**CASP1-TurboID versus cytosolic TurboID proximity labelling in Arabidopsis thaliana roots (rows 1–210 of 843)**

CASP1 (Casparian strip membrane domain protein 1) is a small four-pass membrane protein that marks the plasma membrane band where the lignified Casparian strip forms in the root endodermis. Here CASP1 fused to GFP and the biotin ligase TurboID was expressed from the endodermis-specific CASP1 promoter, and it was compared with GFP-TurboID expressed freely in the cytosol from the same promoter. Seedlings grew for six days and were then moved to biotin-containing medium for a day at 28 °C. Biotinylated proteins were then captured from root extracts on streptavidin beads.

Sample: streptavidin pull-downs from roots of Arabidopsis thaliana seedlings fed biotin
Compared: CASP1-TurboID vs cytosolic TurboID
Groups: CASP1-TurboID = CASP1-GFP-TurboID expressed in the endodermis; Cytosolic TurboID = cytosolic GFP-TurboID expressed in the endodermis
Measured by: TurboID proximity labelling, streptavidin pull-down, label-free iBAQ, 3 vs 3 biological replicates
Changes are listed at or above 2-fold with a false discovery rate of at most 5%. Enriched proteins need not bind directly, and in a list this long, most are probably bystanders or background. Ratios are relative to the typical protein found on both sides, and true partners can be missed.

Of 3774 proteins compared, 843 were enriched.

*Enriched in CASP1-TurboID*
Protein NBR1 homolog (NBR1) | 200-fold, 3/3 agree
Uncharacterized protein At3g61260 (At3g61260) | 180-fold, 3/3 agree
Calmodulin-binding receptor kinase CaMRLK (CAMRLK) | 170-fold, 3/3 agree
Casparian strip membrane protein 1 (CASP1) | 140-fold, 3/3 agree
Phytolongin Phyl2.2 (PHYL2.2) | 99-fold, 3/3 agree
Cellulose synthase-like protein E1 (CSLE1) | 77-fold, 3/3 agree
Mannosyl-oligosaccharide glucosidase GCS1 (GCS1) | 74-fold, 3/3 agree
RPM1-interacting protein 4 (RIN4) | 73-fold, 3/3 agree
Copper-transporting ATPase RAN1 (RAN1) | 65-fold, 3/3 agree
Mechanosensitive ion channel protein 6 (MSL6) | 64-fold, 3/3 agree
At5g47730 (MCA23.5) | 53-fold, 3/3 agree
Serine/threonine-protein kinase PBS1 (PBS1) | 52-fold, 3/3 agree
TOM1-like protein 9 (TOL9) | 51-fold, 3/3 agree
Probable LRR receptor-like serine/threonine-protein kinase At2g02780 (At2g02780) | 50-fold, 3/3 agree
E3 ubiquitin-protein ligase RGLG2 (RGLG2) | 48-fold, 3/3 agree
Acyl-CoA-binding domain-containing protein 1 (ACBP1) | 44-fold, 3/3 agree
Probable inactive receptor kinase At2g26730 (At2g26730) | 42-fold, 3/3 agree
3-hydroxy-3-methylglutaryl-coenzyme A reductase 2 (HMG2) | 39-fold, 3/3 agree
Vacuolar membrane protease (At5g20655) | 38-fold, 3/3 agree
Iron-sulfur cluster assembly protein 1 (ISU1) | 36-fold, 3/3 agree
G-type lectin S-receptor-like serine/threonine-protein kinase B120 (B120) | 36-fold, 3/3 agree
Endoplasmic reticulum transmembrane protein (At5g42570) | 33-fold, 3/3 agree
Alpha/beta-Hydrolases superfamily protein (MAGL8) | 31-fold, 3/3 agree
Probable receptor-like protein kinase At5g18500 (At5g18500) | 27-fold, 3/3 agree
Di-glucose binding protein with Leucine-rich repeat domain-containing protein (LLR1) | 26-fold, 3/3 agree
NF-X1-type zinc finger protein NFXL2 (NFXL2) | 26-fold, 3/3 agree
Secretory carrier-associated membrane protein 3 (SCAMP3) | 26-fold, 3/3 agree
AT3g05050/T12H1_1 (At3g05050) | 26-fold, 3/3 agree
AT1G30130 protein (At1g30130) | 25-fold, 3/3 agree
Probable inactive receptor kinase At1g27190 (At1g27190) | 25-fold, 3/3 agree
Polyadenylate-binding protein-interacting protein 7 (CID7) | 24-fold, 3/3 agree
Leucine-rich repeat (LRR) family protein (At5g07910) | 23-fold, 3/3 agree
Alpha-mannosidase 2 (GMII) | 22-fold, 3/3 agree
Ras-related protein RABF1 (RABF1) | 22-fold, 3/3 agree
Sphingoid long-chain bases kinase 1 (LCBK1) | 22-fold, 3/3 agree
Glycylpeptide N-tetradecanoyltransferase 1 (NMT1) | 21-fold, 3/3 agree
Histidine kinase 4 (AHK4) | 21-fold, 3/3 agree
UDP-glucose:glycoprotein glucosyltransferase (UGGT) | 20-fold, 3/3 agree
Zinc finger CCCH domain-containing protein 64 (At5g56900) | 20-fold, 3/3 agree
Root phototropism protein 2 (RPT2) | 20-fold, 3/3 agree
Receptor-like kinase TMK4 (TMK4) | 20-fold, 3/3 agree
At5g12120 (MXC9.8) | 19-fold, 3/3 agree
Protein DA1-related 1 (DAR1) | 19-fold, 3/3 agree
NADPH--cytochrome P450 reductase 2 (ATR2) | 18-fold, 3/3 agree
Probable protein phosphatase 2C 10 (At1g34750) | 18-fold, 3/3 agree
Phosphatidylcholine:diacylglycerol cholinephosphotransferase 1 (ROD1) | 17-fold, 3/3 agree
At3g54290 (At3g54290) | 17-fold, 3/3 agree
Mechanosensitive ion channel protein 9 (MSL9) | 17-fold, 3/3 agree
Calcium-dependent protein kinase 23 (CPK23) | 16-fold, 3/3 agree
Phospholipid-transporting ATPase 1 (ALA1) | 15-fold, 3/3 agree
Membrane steroid-binding protein 1 (MSBP1) | 15-fold, 3/3 agree
At5g46620 (At5g46620) | 14-fold, 3/3 agree
Probable manganese-transporting ATPase PDR2 (PDR2) | 14-fold, 3/3 agree
Phosphoinositide phospholipase C 2 (PLC2) | 14-fold, 3/3 agree
Exocyst complex component EXO70A1 (EXO70A1) | 14-fold, 3/3 agree
Probable LRR receptor-like serine/threonine-protein kinase At1g56140 (At1g56140) | 14-fold, 3/3 agree
Cytochrome B5 isoform D (CYTB5-D) | 13-fold, 3/3 agree
Large ribosomal subunit protein eL42z/eL42y (RPL36AA) | 13-fold, 3/3 agree
PTI1-like tyrosine-protein kinase 1 (PTI11) | 13-fold, 3/3 agree
MACPF domain-containing protein At4g24290 (At4g24290) | 13-fold, 3/3 agree
Syntaxin-122 (SYP122) | 13-fold, 3/3 agree
Appr-1-p processing enzyme family protein (At1g69340) | 13-fold, 3/3 agree
24-methylenesterol C-methyltransferase 3 (SMT3) | 13-fold, 3/3 agree
Probable serine/threonine-protein kinase PBL15 (PBL15) | 13-fold, 3/3 agree
Uncharacterized membrane protein At3g27390 (At3g27390) | 13-fold, 3/3 agree
Plant UBX domain-containing protein 2 (PUX2) | 13-fold, 3/3 agree
Probable receptor-like protein kinase At2g47060 (At2g47060) | 12-fold, 3/3 agree
Plant intracellular Ras-group-related LRR protein 4 (PIRL4) | 12-fold, 3/3 agree
tRNA(adenine(34)) deaminase, chloroplastic (TADA) | 12-fold, 3/3 agree
1-acyl-sn-glycerol-3-phosphate acyltransferase 2 (LPAT2) | 12-fold, 3/3 agree
Reticulon-like protein B5 (RTNLB5) | 12-fold, 3/3 agree
non-specific serine/threonine protein kinase (RAF28) | 12-fold, 3/3 agree
SEC12-like protein 2 (STL2P) | 11-fold, 3/3 agree
ABC transporter G family member 35 (ABCG35) | 11-fold, 3/3 agree
At3g55600 (At3g55600) | 11-fold, 3/3 agree
Gls protein (DUF810) (At2g20010) | 11-fold, 3/3 agree
24-methylenesterol C-methyltransferase 2 (SMT2) | 11-fold, 3/3 agree
Shaggy-related protein kinase alpha (ASK1/ASK3/ASK5) | 11-fold, 3/3 agree
L-type lectin-domain containing receptor kinase I.9 (LECRK19) | 11-fold, 3/3 agree
Calcium-dependent protein kinase 29 (CPK29) | 11-fold, 3/3 agree
Uncharacterized membrane protein At1g16860 (At1g16860) | 11-fold, 3/3 agree
Novel plant SNARE 11 (NPSN11) | 11-fold, 3/3 agree
GPI inositol-deacylase (At3g27325) | 10-fold, 3/3 agree
Peptidyl-prolyl cis-trans isomerase FKBP42 (FKBP42) | 10-fold, 3/3 agree
Vesicle-associated protein 2-1 (PVA21) | 10-fold, 3/3 agree
AT5g50310/MXI22_1 (MXI22.1) | 10-fold, 3/3 agree
Serine/threonine-protein kinase BSK1 (BSK1) | 10-fold, 3/3 agree
Calcium-dependent protein kinase 13 (CPK13) | 10-fold, 3/3 agree
Transcription factor MAMYB (MAMYB) | 10-fold, 3/3 agree
Ras-related protein RABA5c (RABA5C) | 10-fold, 3/3 agree
Calcium-dependent protein kinase 21 (CPK21) | 10-fold, 3/3 agree
Protein disulfide-isomerase 5-4 (PDIL5-4) | 9.8-fold, 3/3 agree
Cytochrome P450 705A1 (CYP705A1) | 9.7-fold, 3/3 agree
Calcium-transporting ATPase 2, endoplasmic reticulum-type (ECA2) | 9.6-fold, 3/3 agree
Probable pectin methyltransferase QUA3 (QUA3) | 9.5-fold, 3/3 agree
AT5g24690/MXC17_8 (MXC17.8) | 9.3-fold, 3/3 agree
Probable E3 ubiquitin-protein ligase LOG2 (LOG2) | 9.1-fold, 3/3 agree
BTB/POZ domain-containing protein POB1 (POB1) | 9-fold, 3/3 agree
SUN domain-containing protein 2 (SUN2) | 9-fold, 3/3 agree
Remorin (DBP) | 8.9-fold, 3/3 agree
Serine/threonine protein phosphatase 2A 59 kDa regulatory subunit B' eta isoform (B'ETA) | 8.8-fold, 3/3 agree
Syntaxin-71 (SYP71) | 8.7-fold, 3/3 agree
Dihydrolipoyllysine-residue acetyltransferase component 4 of pyruvate dehydrogenase complex, chloroplastic (LTA2) | 8.7-fold, 3/3 agree
Callose synthase 10 (CALS10) | 8.6-fold, 3/3 agree
Cellulose synthase A catalytic subunit 2 [UDP-forming] (CESA2) | 8.5-fold, 3/3 agree

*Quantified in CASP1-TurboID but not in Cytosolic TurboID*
Protein NOI4 (NOI4) | 3/3 replicates
3-hydroxy-3-methylglutaryl-coenzyme A reductase 1 (HMG1) | 3/3 replicates
CASP-like protein 1A1 (At1g14160) | 3/3 replicates
Cytochrome b5 isoform B (CYTB5-B) | 3/3 replicates
Aquaporin PIP2-3 (PIP2-3) | 3/3 replicates
At5g63905 (At5g63905) | 3/3 replicates
Late embryogenesis abundant (LEA) hydroxyproline-rich glycoprotein family (NHL4) | 3/3 replicates
Dehydrogenase/reductase SDR family member FEY (FEY) | 3/3 replicates
Calcineurin-like metallo-phosphoesterase superfamily protein (At1g53710) | 3/3 replicates
Immune-associated nucleotide-binding protein 9 (IAN9) | 3/3 replicates
Chaperone protein dnaJ 50 (C50) | 3/3 replicates
Harpin-induced protein (EMB3135) | 3/3 replicates
Vesicle-associated protein 4-3 (PVA43) | 3/3 replicates
Putative methylesterase 14, chloroplastic (MES14) | 3/3 replicates
Dolichyl-diphosphooligosaccharide--protein glycosyltransferase subunit DAD1 (DAD1) | 3/3 replicates
Small ribosomal subunit protein mL103 (rPPR7) (At4g36680) | 3/3 replicates
Bifunctional adenosine 5'-phosphosulfate phosphorylase/adenylylsulfatase HINT4 (HINT4) | 3/3 replicates
Nuclear transport factor 2 (NTF2) family protein (MUK11.15) | 3/3 replicates
Ras-related protein RABA6a (RABA6A) | 3/3 replicates
Probable LRR receptor-like serine/threonine-protein kinase At1g14390 (At1g14390) | 3/3 replicates
Cytochrome P450, family 705, subfamily A, polypeptide 8 (CYP705A8) | 3/3 replicates
ABC transporter G family member 29 (ABCG29) | 3/3 replicates
Protein SRC2 homolog (SRC2) | 3/3 replicates
F9K20.7 | 3/3 replicates
Membrane steroid-binding protein 2 (MSBP2) | 3/3 replicates
Syntaxin-81 (SYP81) | 3/3 replicates
F18O14.9 (At1g19370) | 3/3 replicates
Serine/threonine-protein kinase PBL35 (PBL35) | 3/3 replicates
Probable serine/threonine-protein kinase PBL5 (PBL5) | 3/3 replicates
Small ribosomal subunit protein uS8my (RPS15AE) | 3/3 replicates
Protein STRUBBELIG-RECEPTOR FAMILY 8 (SRF8) | 3/3 replicates
Probable receptor-like protein kinase At1g80640 (At1g80640) | 3/3 replicates
At1g17620/F11A6_23 (At1g17620) | 3/3 replicates
ATP phosphoribosyltransferase 1, chloroplastic (HISN1A) | 3/3 replicates
Copia-like retroelement pol polyprotein (At2g19680) | 3/3 replicates
Protein STRUBBELIG-RECEPTOR FAMILY 7 (SRF7) | 3/3 replicates
Protein STRUBBELIG-RECEPTOR FAMILY 3 (SRF3) | 3/3 replicates
Glycosyltransferase-like KOBITO 1 (ELD1) | 3/3 replicates
RNA-binding (RRM/RBD/RNP motifs) family protein (At1g78260) | 3/3 replicates
Nucleotide-diphospho-sugar transferases superfamily protein (At2g39630) | 3/3 replicates
Vacuole membrane protein KMS1 (KMS1) | 3/3 replicates
GPI transamidase subunit PIG-U (At1g63110) | 3/3 replicates
Mechanosensitive ion channel protein 4 (MSL4) | 3/3 replicates
Serine/threonine-protein kinase PBL27 (PBL27) | 3/3 replicates
DUF21 domain-containing protein At4g33700 (CBSDUF6) | 3/3 replicates
Probable serine/threonine-protein kinase At1g54610 (At1g54610) | 3/3 replicates
Translocation protein SEC62 (ATSEC62) | 3/3 replicates
Long chain base biosynthesis protein 2a (LCB2a) | 3/3 replicates
Pectate lyase (F11F8_12) | 3/3 replicates
Cysteine-rich receptor-like protein kinase 3 (CRK3) | 3/3 replicates
Serine/threonine-protein kinase BSK5 (BSK5) | 3/3 replicates
Probable inactive receptor kinase At1g48480 (RKL1) | 3/3 replicates
Protein IQ-DOMAIN 9 (IQD9) | 3/3 replicates
Mechanosensitive ion channel protein 10 (MSL10) | 3/3 replicates
CDPK-related kinase 2 (CRK2) | 3/3 replicates
Peroxisomal membrane protein 11C (PEX11C) | 3/3 replicates
26S proteasome non-ATPase regulatory subunit 13 homolog B (RPN9B) | 3/3 replicates
Probable pectin methylesterase CGR2 (CGR2) | 3/3 replicates
Small ribosomal subunit protein uS5c (rps5) | 3/3 replicates
Serine/threonine protein phosphatase 2A 59 kDa regulatory subunit B' gamma isoform (B'GAMMA) | 3/3 replicates
ADP-ribosylation factor-like protein 8a (ARL8A) | 3/3 replicates
Sphingosine-1-phosphate lyase (DPL1) | 3/3 replicates
LIMR family protein At5g01460 (At5g01460) | 3/3 replicates
ELKS/Rab6-interacting/CAST family protein (At1g03290) | 3/3 replicates
Ras-related protein RABA5d (RABA5D) | 3/3 replicates
Inactive LRR receptor-like serine/threonine-protein kinase BIR2 (BIR2) | 3/3 replicates
Glycine-rich RNA-binding protein 2, mitochondrial (RBG2) | 3/3 replicates
DNAse I-like superfamily protein (At3g21530) | 3/3 replicates
Putative MO25-like protein At5g47540 (At5g47540) | 3/3 replicates
Complex I assembly factor TIMMDC1, mitochondrial (MJH22.6) | 3/3 replicates
Hyperosmolality-gated Ca2+ permeable channel 1.2 (OSCA1.2) | 3/3 replicates
Probable phospholipid-transporting ATPase 11 (ALA11) | 3/3 replicates
Plant invertase/pectin methylesterase inhibitor superfamily protein (MMI9.18) | 3/3 replicates
FG-GAP repeat-containing protein (NERD1) | 3/3 replicates
Diacylglycerol O-acyltransferase 2 (DGAT2) | 3/3 replicates
Receptor protein kinase TMK1 (TMK1) | 3/3 replicates
Nucleophosmin (SES1) | 3/3 replicates
Enoyl-CoA hydratase 2, peroxisomal (ECH2) | 3/3 replicates
Vesicle-associated membrane protein 722 (VAMP722) | 3/3 replicates
Protein ELC-like (ELCL) | 3/3 replicates
26S proteasome regulatory subunit 6A homolog B (RPT5B) | 3/3 replicates
Ras-related protein RABA5b (RABA5B) | 3/3 replicates
AT3g18370/MYF24_8 (ATSYTF) | 3/3 replicates
ABC transporter A family member 2 (ABCA2) | 3/3 replicates
non-specific serine/threonine protein kinase (F17J16_160) | 3/3 replicates
3-oxo-5-alpha-steroid 4-dehydrogenase (DUF1295) (At1g73650) | 3/3 replicates
Protein kinase superfamily protein (At1g03740) | 3/3 replicates
Protein MIZU-KUSSEI 1 (MIZ1) | 3/3 replicates
Cysteine-rich receptor-like protein kinase 10 (CRK10) | 3/3 replicates
Diacylglycerol kinase 3 (DGK3) | 3/3 replicates
Gamma-glutamyl hydrolase 2 (GGH2) | 3/3 replicates
Calcium-dependent protein kinase 28 (CPK28) | 3/3 replicates
TOM1-like protein 5 (TOL5) | 3/3 replicates
TOM1-like protein 6 (TOL6) | 3/3 replicates
Kunitz trypsin inhibitor 5 (KTI5) | 3/3 replicates
Calcium-dependent protein kinase 10 (CPK10) | 3/3 replicates
Cytochrome P450, family 705, subfamily A, polypeptide 27 (CYP705A27) | 3/3 replicates
Probable protein S-acyltransferase 6 (PAT06) | 3/3 replicates
ABC transporter A family member 7 (ABCA7) | 3/3 replicates
GPI transamidase component PIG-S-like protein (At3g07180) | 3/3 replicates
Post-GPI attachment to proteins factor 3 (MTG10.16) | 3/3 replicates
Phospholipid:diacylglycerol acyltransferase 1 (PDAT1) | 3/3 replicates
Probable cyclic nucleotide-gated ion channel 5 (CNGC5) | 3/3 replicates
Chloride channel protein CLC-b (CLC-B) | 3/3 replicates
Transmembrane protein C9orf5 protein (MYN21.7) | 3/3 replicates

The CASP1 bait is among the most enriched rows, together with many receptor-like kinases, ER and plasma membrane proteins, CASP-like protein 1A1 and the Rab GTPases RABA5b and RABA5c. Because the reference ligase is soluble, membrane and ER proteins are broadly higher and nuclear proteins lower with the CASP1 fusion. Much of this list therefore reflects membrane location in general and not specific proximity to CASP1.